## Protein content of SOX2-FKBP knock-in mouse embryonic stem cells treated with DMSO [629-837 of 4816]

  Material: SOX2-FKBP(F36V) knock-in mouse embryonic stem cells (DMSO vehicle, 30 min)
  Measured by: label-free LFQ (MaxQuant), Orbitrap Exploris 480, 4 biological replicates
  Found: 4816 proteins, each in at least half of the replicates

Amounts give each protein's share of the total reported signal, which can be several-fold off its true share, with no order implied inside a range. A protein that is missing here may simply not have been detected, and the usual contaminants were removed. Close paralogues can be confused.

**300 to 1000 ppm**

| Symbol | Accession | Name |
| --- | --- | --- |
| Akr1a1 | Q9JII6 | Aldo-keto reductase family 1 member A1 |
| Arf4 | P61750 | ADP-ribosylation factor 4 |
| Atic | Q9CWJ9 | Bifunctional purine biosynthesis protein ATIC |
| Cdc42 | P60766 | Cell division control protein 42 homolog |
| Chd4 | Q6PDQ2 | Chromodomain-helicase-DNA-binding protein 4 |
| Cndp2 | Q9D1A2 | Cytosolic non-specific dipeptidase |
| Cox4i1 | P19783 | Cytochrome c oxidase subunit 4 isoform 1, mitochondrial |
| Crocc | Q8CJ40 | Rootletin |
| Dnaja2 | Q9QYJ0 | DnaJ homolog subfamily A member 2 |
| Dpp3 | Q99KK7 | Dipeptidyl peptidase 3 |
| Elob | P62869 | Elongin-B |
| Flna | Q8BTM8 | Filamin-A |
| Hadh | Q61425 | Hydroxyacyl-coenzyme A dehydrogenase, mitochondrial |
| Iqgap1 | Q9JKF1 | Ras GTPase-activating-like protein IQGAP1 |
| Lars1 | Q8BMJ2 | Leucine--tRNA ligase, cytoplasmic |
| Mars1 | Q68FL6 | Methionine--tRNA ligase, cytoplasmic |
| Nmt1 | O70310 | Glycylpeptide N-tetradecanoyltransferase 1 |
| Prpf8 | Q99PV0 | Pre-mRNA-processing-splicing factor 8 |
| Psmc6 | P62334 | 26S proteasome regulatory subunit 10B |
| Psmd7 | P26516 | 26S proteasome non-ATPase regulatory subunit 7 |
| Rtcb | Q99LF4 | RNA-splicing ligase RtcB homolog |
| Ruvbl2 | Q9WTM5 | RuvB-like 2 |
| Sptan1 | P16546 | Spectrin alpha chain, non-erythrocytic 1 |
| Strap | Q9Z1Z2 | Serine-threonine kinase receptor-associated protein |
| Tnpo1 | Q8BFY9 | Transportin-1 |
| Tomm34 | Q9CYG7 | Mitochondrial import receptor subunit TOM34 |
| Vps35 | Q9EQH3 | Vacuolar protein sorting-associated protein 35 |

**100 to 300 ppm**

| Gene | Accession | Name |
| --- | --- | --- |
| Abcf1 | Q6P542 | ATP-binding cassette sub-family F member 1 |
| Actl6a | Q9Z2N8 | Actin-like protein 6A |
| Adi1 | Q99JT9 | Acireductone dioxygenase |
| Aifm1 | Q9Z0X1 | Apoptosis-inducing factor 1, mitochondrial |
| Ak2 | Q9WTP6 | Adenylate kinase 2, mitochondrial |
| Ak4 | Q9WUR9 | Adenylate kinase 4, mitochondrial |
| Akr1b1 | P45376 | Aldo-keto reductase family 1 member B1 |
| Aldh2 | P47738 | Aldehyde dehydrogenase, mitochondrial |
| Amt | Q8CFA2 | Aminomethyltransferase, mitochondrial |
| Anxa6 | P14824 | Annexin A6 |
| Ap2m1 | P84091 | AP-2 complex subunit mu |
| Arpc1b | Q9WV32 | Actin-related protein 2/3 complex subunit 1B |
| Arpc4 | P59999 | Actin-related protein 2/3 complex subunit 4 |
| Atox1 | O08997 | Copper transport protein ATOX1 |
| Atp2a2 | O55143 | Sarcoplasmic/endoplasmic reticulum calcium ATPase 2 |
| Atp5if1 | O35143 | ATPase inhibitor, mitochondrial |
| Atxn10 | P28658 | Ataxin-10 |
| Bax | Q07813 | Apoptosis regulator BAX |
| Bclaf1 | Q8K019 | Bcl-2-associated transcription factor 1 |
| Bzw2 | Q91VK1 | eIF5-mimic protein 1 |
| Cand1 | Q6ZQ38 | Cullin-associated NEDD8-dissociated protein 1 |
| Capza2 | P47754 | F-actin-capping protein subunit alpha-2 |
| Carm1 | Q9WVG6 | Histone-arginine methyltransferase CARM1 |
| Cars1 | Q9ER72 | Cysteine--tRNA ligase, cytoplasmic |
| Cdc27 | A2A6Q5 | Cell division cycle protein 27 homolog |
| Cdca5 | Q9CPY3 | Sororin |
| Celf1 | P28659 | CUGBP Elav-like family member 1 |
| Chchd2 | Q9D1L0 | Coiled-coil-helix-coiled-coil-helix domain-containing protein 2 |
| Chordc1 | Q9D1P4 | Cysteine and histidine-rich domain-containing protein 1 |
| Chtop | Q9CY57 | Chromatin target of PRMT1 protein |
| Clic1 | Q9Z1Q5 | Chloride intracellular channel protein 1 |
| Clta | O08585 | Clathrin light chain A |
| Cnpy2 | Q9QXT0 | Protein canopy homolog 2 |
| Copa | Q8CIE6 | Coatomer subunit alpha |
| Copb1 | Q9JIF7 | Coatomer subunit beta |
| Cops3 | O88543 | COP9 signalosome complex subunit 3 |
| Coro1c | Q9WUM4 | Coronin-1C |
| Cox5b | P19536 | Cytochrome c oxidase subunit 5B, mitochondrial |
| Cox6c | Q9CPQ1 | Cytochrome c oxidase subunit 6C |
| Csnk2b | P67871 | Casein kinase II subunit beta |
| Ctnnb1 | Q02248 | Catenin beta-1 |
| Cul4b | A2A432 | Cullin-4B |
| Cyb5a | P56395 | Cytochrome b5 |
| Cyc1 | Q9D0M3 | Cytochrome c1, heme protein, mitochondrial |
| Dazap1 | Q9JII5 | DAZ-associated protein 1 |
| Dcps | Q9DAR7 | m7GpppX diphosphatase |
| Ddx18 | Q8K363 | ATP-dependent RNA helicase DDX18 |
| Ddx19a | Q61655 | ATP-dependent RNA helicase DDX19A |
| Ddx39b | Q9Z1N5 | Spliceosome RNA helicase Ddx39b |
| Dnpep | Q9Z2W0 | Aspartyl aminopeptidase |
| Dppa5a/Dppa5b | Q9CQS7 | Developmental pluripotency-associated protein 5A |
| Dtymk | P97930 | Thymidylate kinase |
| Dus2 | Q9D7B1 | tRNA-dihydrouridine(20) synthase [NAD(P)+]-like |
| Eif2b2 | Q99LD9 | Translation initiation factor eIF2B subunit beta |
| Eif3j1/Eif3j2 | Q3UGC7 | Eukaryotic translation initiation factor 3 subunit J-A |
| Eif6 | O55135 | Eukaryotic translation initiation factor 6 |
| Eral1 | Q9CZU4 | GTPase Era, mitochondrial |
| Etfa | Q99LC5 | Electron transfer flavoprotein subunit alpha, mitochondrial |
| Farsb | Q9WUA2 | Phenylalanine--tRNA ligase beta subunit |
| Fh | P97807 | Fumarate hydratase, mitochondrial |
| Ftsj3 | Q9DBE9 | pre-rRNA 2'-O-ribose RNA methyltransferase FTSJ3 |
| Glrx3 | Q9CQM9 | Glutaredoxin-3 |
| Gnl3 | Q8CI11 | Guanine nucleotide-binding protein-like 3 |
| Gpam | Q61586 | Glycerol-3-phosphate acyltransferase 1, mitochondrial |
| Gss | P51855 | Glutathione synthetase |
| Gstm2 | P15626 | Glutathione S-transferase Mu 2 |
| Hcfc1 | Q61191 | Host cell factor 1 |
| Hmgn2 | P09602 | Non-histone chromosomal protein HMG-17 |
| Hprt1 | P00493 | Hypoxanthine-guanine phosphoribosyltransferase |
| Hsd17b12 | O70503 | Very-long-chain 3-oxoacyl-CoA reductase |
| Idi1 | P58044 | Isopentenyl-diphosphate Delta-isomerase 1 |
| Ifitm3 | Q9CQW9 | Interferon-induced transmembrane protein 3 |
| Igf2bp3 | Q9CPN8 | Insulin-like growth factor 2 mRNA-binding protein 3 |
| Ilf2 | Q9CXY6 | Interleukin enhancer-binding factor 2 |
| Ints7 | Q7TQK1 | Integrator complex subunit 7 |
| Ipo7 | Q9EPL8 | Importin-7 |
| Iqca1l | A6H690 | IQ and AAA domain-containing protein 1-like |
| Jakmip3 | Q5DTN8 | Janus kinase and microtubule-interacting protein 3 |
| Jpt2 | Q6PGH2 | Jupiter microtubule associated homolog 2 |
| Ktn1 | Q61595 | Kinectin |
| L1td1 | Q587J6 | LINE-1 type transposase domain-containing protein 1 |
| Lamb2 | Q61292 | Laminin subunit beta-2 |
| Lamp1 | P11438 | Lysosome-associated membrane glycoprotein 1 |
| Lasp1 | Q61792 | LIM and SH3 domain protein 1 |
| Lig1 | P37913 | DNA ligase 1 |
| Lman1 | Q9D0F3 | Protein ERGIC-53 |
| Lrpap1 | P55302 | Alpha-2-macroglobulin receptor-associated protein |
| Lrpprc | Q6PB66 | Leucine-rich PPR motif-containing protein, mitochondrial |
| Macf1 | Q9QXZ0 | Microtubule-actin cross-linking factor 1, isoforms 1/2/3/4 |
| Magoh/Magohb | P61327 | Protein mago nashi homolog |
| Manf | Q9CXI5 | Mesencephalic astrocyte-derived neurotrophic factor |
| Mapk1 | P63085 | Mitogen-activated protein kinase 1 |
| Mapre2 | Q8R001 | Microtubule-associated protein RP/EB family member 2 |
| Mta2 | Q9R190 | Metastasis-associated protein MTA2 |
| Mthfd1l | Q3V3R1 | Monofunctional C1-tetrahydrofolate synthase, mitochondrial |
| Myef2 | Q8C854 | Myelin expression factor 2 |
| Naa10 | Q9QY36 | N-alpha-acetyltransferase 10 |
| Naa15 | Q80UM3 | N-alpha-acetyltransferase 15, NatA auxiliary subunit |
| Ndufa4 | Q62425 | Cytochrome c oxidase subunit NDUFA4 |
| Npm3 | Q9CPP0 | Nucleoplasmin-3 |
| Nqo1 | Q64669 | NAD(P)H dehydrogenase [quinone] 1 |
| Nucks1 | Q80XU3 | Nuclear ubiquitous casein and cyclin-dependent kinase substrate 1 |
| Nudt21 | Q9CQF3 | Cleavage and polyadenylation specificity factor subunit 5 |
| Nup93 | Q8BJ71 | Nuclear pore complex protein Nup93 |
| Oat | P29758 | Ornithine aminotransferase, mitochondrial |
| Ola1 | Q9CZ30 | Obg-like ATPase 1 |
| Otub1 | Q7TQI3 | Ubiquitin thioesterase OTUB1 |
| Pabpn1 | Q8CCS6 | Polyadenylate-binding protein 2 |
| Pck2 | Q8BH04 | Phosphoenolpyruvate carboxykinase [GTP], mitochondrial |
| Pfdn2 | O70591 | Prefoldin subunit 2 |
| Pfkp | Q9WUA3 | ATP-dependent 6-phosphofructokinase, platelet type |
| Plec | Q9QXS1 | Plectin |
| Ppm1g | Q61074 | Protein phosphatase 1G |
| Ppp1cb | P62141 | Serine/threonine-protein phosphatase PP1-beta catalytic subunit |
| Ppp1cc | P63087 | Serine/threonine-protein phosphatase PP1-gamma catalytic subunit |
| Ppp1r2 | Q9DCL8 | Protein phosphatase inhibitor 2 |
| Prkcsh | O08795 | Glucosidase 2 subunit beta |
| Prpf40a | Q9R1C7 | Pre-mRNA-processing factor 40 homolog A |
| Psmb3 | Q9R1P1 | Proteasome subunit beta type-3 |
| Psmd14 | O35593 | 26S proteasome non-ATPase regulatory subunit 14 |
| Psmd3 | P14685 | 26S proteasome non-ATPase regulatory subunit 3 |
| Psmd8 | Q9CX56 | 26S proteasome non-ATPase regulatory subunit 8 |
| Qars1 | Q8BML9 | Glutamine--tRNA ligase |
| Qdpr | Q8BVI4 | Dihydropteridine reductase |
| Rab11b/Rab11a | P46638 | Ras-related protein Rab-11B |
| Rab5a | Q9CQD1 | Ras-related protein Rab-5A |
| Rab7a | P51150 | Ras-related protein Rab-7a |
| Rac1/Rac2 | P63001 | Ras-related C3 botulinum toxin substrate 1 |
| Ranbp2 | Q9ERU9 | E3 SUMO-protein ligase RanBP2 |
| Rap1b | Q99JI6 | Ras-related protein Rap-1b |
| Rars1 | Q9D0I9 | Arginine--tRNA ligase, cytoplasmic |
| Rbm25 | B2RY56 | RNA-binding protein 25 |
| Rbm3 | O89086 | RNA-binding protein 3 |
| Rbm39 | Q8VH51 | RNA-binding protein 39 |
| Rbx1 | P62878 | E3 ubiquitin-protein ligase RBX1 |
| Rcc1 | Q8VE37 | Regulator of chromosome condensation |
| Rdx | P26043 | Radixin |
| Rnh1 | Q91VI7 | Ribonuclease inhibitor |
| Rpl7l1 | Q9D8M4 | Large ribosomal subunit protein uL30-like 1 |
| Rps6ka1 | P18653 | Ribosomal protein S6 kinase alpha-1 |
| Ruvbl1 | P60122 | RuvB-like 1 |
| Safb | D3YXK2 | Scaffold attachment factor B1 |
| Sars1 | P26638 | Serine--tRNA ligase, cytoplasmic |
| Sbds | P70122 | Ribosome maturation protein SBDS |
| Serf2 | P84102 | Small EDRK-rich factor 2 |
| Serpinh1 | P19324 | Serpin H1 |
| Sf1 | Q64213 | Splicing factor 1 |
| Sf3a1 | Q8K4Z5 | Splicing factor 3A subunit 1 |
| Sf3a2 | Q62203 | Splicing factor 3A subunit 2 |
| Sf3b1 | Q99NB9 | Splicing factor 3B subunit 1 |
| Sh3bgrl3 | Q91VW3 | SH3 domain-binding glutamic acid-rich-like protein 3 |
| Shmt1 | P50431 | Serine hydroxymethyltransferase, cytosolic |
| Slc12a6 | Q924N4 | Solute carrier family 12 member 6 |
| Slc25a1 | Q8JZU2 | Tricarboxylate transport protein, mitochondrial |
| Slirp | Q9D8T7 | SRA stem-loop-interacting RNA-binding protein, mitochondrial |
| Smarcc1 | P97496 | SWI/SNF complex subunit SMARCC1 |
| Snrnp40 | Q6PE01 | U5 small nuclear ribonucleoprotein 40 kDa protein |
| Snrpa1 | P57784 | U2 small nuclear ribonucleoprotein A' |
| Spcs1 | Q9D958 | Signal peptidase complex subunit 1 |
| Srrm1 | Q52KI8 | Serine/arginine repetitive matrix protein 1 |
| Srrt | Q99MR6 | Serrate RNA effector molecule homolog |
| Srsf10 | Q9R0U0 | Serine/arginine-rich splicing factor 10 |
| Srsf5 | O35326 | Serine/arginine-rich splicing factor 5 |
| Stt3a | P46978 | Dolichyl-diphosphooligosaccharide--protein glycosyltransferase subunit STT3A |
| Tcea1 | P10711 | Transcription elongation factor A protein 1 |
| Tmed9 | Q99KF1 | Transmembrane emp24 domain-containing protein 9 |
| Top1 | Q04750 | DNA topoisomerase 1 |
| Tpd52 | Q62393 | Tumor protein D52 |
| Trir | Q9D735 | Telomerase RNA component interacting RNase |
| Tsn | Q62348 | Translin |
| Ttn | A2ASS6 | Titin |
| U2surp | Q6NV83 | U2 snRNP-associated SURP motif-containing protein |
| Ubtf | P25976 | Nucleolar transcription factor 1 |
| Uchl3 | Q9JKB1 | Ubiquitin carboxyl-terminal hydrolase isozyme L3 |
| Umps | P13439 | Uridine 5'-monophosphate synthase |
| Uqcr10 | Q8R1I1 | Cytochrome b-c1 complex subunit 9 |
| Vasp | P70460 | Vasodilator-stimulated phosphoprotein |
| Wdr1 | O88342 | WD repeat-containing protein 1 |
| Wdr43 | Q6ZQL4 | WD repeat-containing protein 43 |
| Wdr5 | P61965 | WD repeat-containing protein 5 |
| Xrn2 | Q9DBR1 | 5'-3' exoribonuclease 2 |
| Ythdf3 | Q8BYK6 | YTH domain-containing family protein 3 |